Title: At2g34300 – Probable methyltransferase PMT25, Arabidopsis thaliana [Q0WT31]

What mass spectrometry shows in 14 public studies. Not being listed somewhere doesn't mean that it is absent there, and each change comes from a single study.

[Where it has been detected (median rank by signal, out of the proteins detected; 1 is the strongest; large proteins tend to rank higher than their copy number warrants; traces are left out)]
* seedling: rank 2200 of 4700 (5 studies, 670 to 2500)
* cultured cells: rank 2200 of 3500 (1 study)
* cell suspension culture: rank 3000 of 4800 (1 study)
* root: rank 4200 of 6400 (2 studies, 3400 to 5000)
* whole plant: rank 5400 of 10000 (1 study)

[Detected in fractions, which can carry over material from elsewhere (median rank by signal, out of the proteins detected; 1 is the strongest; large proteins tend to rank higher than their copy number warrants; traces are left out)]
* root, plasma membrane: rank 670 of 4800 (1 study)

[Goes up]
* imbibed (48 h) vs after-ripened seeds, monosomal fraction — seeds of Arabidopsis thaliana accession Col-0 — 6.3x (n=3)
* 150 mM NaCl for 2 days vs untreated, in Col-0 — seedlings of Arabidopsis thaliana Col-0 — 2.6x (n=3)

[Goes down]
* ciaf1-1 mutant vs wild type Col-0 — leaves of mature rosette of Arabidopsis thaliana — 1.4x (n=2)
* Cvi-0 vs Col-0, imbibed seeds, monosomal fraction — seeds of Arabidopsis thaliana accession Cvi-0 vs seeds of Arabidopsis thaliana accession Col-0 — 2.7x (n=3)
* Cvi-0 vs Col-0, imbibed seeds, polysomal fraction — seeds of Arabidopsis thaliana accession Cvi-0 vs seeds of Arabidopsis thaliana accession Col-0 — 7.1x (n=3)
* carbon starvation vs control with carbon — Arabidopsis thaliana Col-0 plants — 2.7x (n=4)
* nitrogen starvation vs control with nitrogen, in atg8 nine-gene mutant — Arabidopsis thaliana plants — 4.4x (n=4)